== Serpin B12 (SERPINB12) in Homo sapiens ==

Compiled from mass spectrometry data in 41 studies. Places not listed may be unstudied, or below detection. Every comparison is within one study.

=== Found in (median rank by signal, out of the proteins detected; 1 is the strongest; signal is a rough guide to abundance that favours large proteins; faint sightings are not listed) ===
skin epidermis; rank 22 of 240 (1 study)
stratum corneum; rank 76 of 1800 (2 studies, 52 to 100)
sweat; rank 68 of 920 (2 studies, 62 to 74)
fingerprint skin; rank 27 of 57 (1 study)
skin organoid epidermis; rank 330 of 7100 (1 study)
skin dermal-epidermal junction; rank 150 of 920 (1 study)
epidermis; rank 160 of 1000 (5 studies, 15 to 1800)
vagina (microbial community with Homo sapiens); rank 120 of 520 (1 study)
municipal wastewater influent (microbial community with Homo sapiens); rank 670 of 9000 (1 study)
anus; rank 370 of 2600 (1 study)
wound fluid; rank 240 of 750 (1 study)
organotypic epidermis; rank 820 of 6700 (1 study)
skin; rank 490 of 1900 (14 studies, middle half 260 to 910)
dermal interstitial fluid; rank 430 of 1300 (1 study)
epidermis of skin equivalent; rank 720 of 3700 (1 study)
ocular surface; rank 790 of 1600 (1 study)
melanoma; rank 1800 of 6100 (2 studies, 710 to 2800)
gingival crevicular fluid (Homo sapiens with microbial community); rank 1600 of 2500 (1 study)
skin tumor; rank 4300 of 6500 (1 study)
head and neck squamous cell carcinoma tumor; rank 6200 of 9200 (1 study)

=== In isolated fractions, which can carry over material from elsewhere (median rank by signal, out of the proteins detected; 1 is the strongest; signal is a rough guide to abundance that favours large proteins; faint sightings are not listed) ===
skin, amyloid fibril extract; rank 100 of 1900 (1 study)
salivary pellicle, 3-min pellicle; rank 110 of 440 (1 study)
skin, soluble ECM extract; rank 200 of 700 (1 study)

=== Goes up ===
abrocitinib 4 weeks vs before treatment, lesional skin [skin tape strips from adults with moderate-to-severe atopic dermatitis, abrocitinib arm]: 5× (n=11)